Title: Gallus gallus LARP7 (La ribonucleoprotein domain family member 7)

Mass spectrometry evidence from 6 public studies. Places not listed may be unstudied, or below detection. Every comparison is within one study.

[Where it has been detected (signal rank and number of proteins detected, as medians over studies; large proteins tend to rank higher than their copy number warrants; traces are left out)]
- bursa of Fabricius (Gallus gallus with Reticuloendotheliosis virus) [#1000 of 5600 (1 study)]
- midbrain [#1100 of 5800 (1 study)]
- DT40 cells [#1700 of 5100 (2 studies, 1400 to 2000)]
- chondrogenic micromass culture [#2400 of 5900 (1 study)]

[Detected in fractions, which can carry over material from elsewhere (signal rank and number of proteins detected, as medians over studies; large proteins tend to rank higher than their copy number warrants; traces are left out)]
- DT40 cells, chromatin [#550 of 4200 (1 study)]

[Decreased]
- day 6 vs day 1 of chondrogenic culture, in chondrogenic micromass cultures from chicken embryonic limb bud chondroprogenitor cells: 1.7× (n=3)

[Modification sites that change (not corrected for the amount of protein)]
- S312 phosphorylation (A0A3Q2UB58): 4 h incubation at 37.8 °C vs diapause, in chicken embryos (blastoderm): 1.6× higher (n=3)